**Polar metabolites in lungs of female C57BL/6 mice under room air**

This is whole-lung tissue from young adult female C57BL/6 mice that were injected with saline and kept in room air. Metabolites were extracted with acetonitrile and water and measured by hydrophilic-interaction chromatography coupled to an Orbitrap mass spectrometer in positive mode. The animals were controls in a comparison of mouse strains and sexes under oxygen toxicity.

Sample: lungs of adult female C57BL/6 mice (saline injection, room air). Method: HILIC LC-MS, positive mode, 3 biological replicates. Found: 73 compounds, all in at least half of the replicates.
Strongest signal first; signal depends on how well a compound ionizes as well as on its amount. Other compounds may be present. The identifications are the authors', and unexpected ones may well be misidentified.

Glycerophosphocholine; CAR 2:0; Glutamic acid; Nicotinamide; Creatine; Glutamine; Hypoxanthine; Glutathione; Adenosine; Aspartic acid.
Taurine; Histidine; Adenine; Phenylalanine; Lysine; Proline; Xanthine; Tryptophan; Phenylpyruvic acid; Methionine.
N6,N6,N6-Trimethyllysine; Trigonelline; Serine; Aminoadipic acid; Pantothenic acid; Indole; 1-Methylhistidine; Hypotaurine; Creatinine; S-Adenosylhomocysteine.
Uracil; Inosine; Hippuric acid; 2-Hydroxypyridine; 2-Glycerophosphoric acid; Histamine; Guanosine; Benzoic acid; CAR 12:0; Urocanic acid.
N-Acetylneuraminic acid; Serotonin; Uric acid; Guanidoacetic acid; Cytidine; Docosahexaenoic acid; Thiamine monophosphate; Anserine; 5-Hydroxyindoleacetic acid; Kynurenine.
Phenylethylamine; Dimethylbenzimidazole; Linoleic acid; cAMP; Salsolinol; N-Acetylglutamic acid; Palmitoleic acid; Uridine; N-Acetylaspartic acid; gamma-Linolenic acid.
Oleic acid; Tryptophanol; Pyridoxal; Indoleacetic acid; Cortexolone: detected in 2 of 3; Retinoic acid; Quinaldic acid; Glucosamine; Allantoin; N-Acetylmethionine.
Sphinganine; Riboflavin; N-Acetylphenylalanine.

Glycerophosphocholine and acetylcarnitine dominate the signal. Glutamate, nicotinamide, creatine, glutamine, hypoxanthine and glutathione come next. Names were assigned from accurate mass, so some identifications are provisional.